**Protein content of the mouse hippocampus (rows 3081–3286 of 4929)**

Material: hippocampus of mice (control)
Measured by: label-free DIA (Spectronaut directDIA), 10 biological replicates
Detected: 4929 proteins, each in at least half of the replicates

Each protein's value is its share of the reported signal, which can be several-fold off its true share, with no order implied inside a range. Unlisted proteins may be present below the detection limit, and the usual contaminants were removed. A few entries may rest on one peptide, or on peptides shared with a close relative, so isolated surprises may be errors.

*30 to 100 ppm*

Abhd10
Abhd4
Acads
Acss1
Akap12
Akt1
Akt3
Amer2
Ankmy2
Ap3m1
Apba2
Apoa4
Arfgef2
Arhgap23
Arhgap32
Arl6
Atat1
Atp5mk
Baalc
Cacna1b
Camk4
Camlg
Capn1
Carm1
Cavin1
Cfap36
Chil3
Chkb
Cnot3
Coa7
Copg1
Coq8a
Cox15
Cox20
Cplx2
Cpne2
Crbn
Crot
Csnk1d
Ctbp2
Cwc15
Cyld
Daam2
Dab2ip
Dcc
Ddn
Diaph2
Dip2b
Dnajb14
Edf1
Efnb2
Efr3a
Ehd4
Eif2a
Eif3m
Emc8
Enpp5
Eps15
Fads2
Fam234a
Fcho2
Fez1
Fibp
Fmnl1
Fnta
Folr1
Galk2
Gamt
Golga7
Gpsm1
Grk3
Hmgn3
Hp
Htt
Ik
Impdh2
Inf2
Iqsec3
Itm2c
Kcnip2
Kifbp
Kit
Ktn1
Kyat3
Lamc1
Lars2
Lgmn
Limch1
Lpgat1
Lrrc40
Luzp1
Map4k5
Mark1
Mef2c
Mindy1
Mri1
Mrpl17
Mrpl28
Mrpl53
Mrps2
Mrps26
Mrps27
Mrrf
Mta2
Myl1
Naa30
Naga
Ncoa1
Ndufb1
Neo1
Nfib
Nhsl2
Nlgn2
Nmt2
Nrbf2
Nrp1
Nt5c3a
Nt5c3b
Nucks1
Pacsin3
Pam16
Pcyox1l
Pdp1
Pdpr
Pdzd11
Phaf1
Pigs
Pigt
Pitrm1
Plekha6
Plscr3
Pnck
Poglut1
Poldip2
Ppm1f
Ppp2r2c
Ppp6r1
Prkaa2
Prkaca
Prkacb
Prrc2c
Psme2
Ptbp1
Ptk2
Ptpn1
Ptpn9
Ptprj
Rab11fip2
Rab3gap1
Rabepk
Rabggtb
Rasgrf1
Rftn2
Rims3
Rundc3a
Sec63
Sgsm1
Skic8
Slc17a6
Slc20a2
Slc22a23
Slit1
Smu1
Snrpf
Snx16
Spag9
Sparcl1
Spart
Spg7
Spon1
Srp54
Stam2
Stim2
Stk4
Strip1
Supv3l1
Synrg
Tacc1
Tanc1
Tbc1d5
Tbc1d9b
Tbcd
Thnsl1
Timmdc1
Tln1
Tmem263
Tnpo3
Tor1aip1
Trappc2
Triap1
Trim32
Trim9
Ttl
Uap1l1
Ube2r2
Ublcp1
Uck1
Vac14
Vps11
Vps13c
Vps25
Wbp11
Xpo7
Ybx1
Zfr
Znf428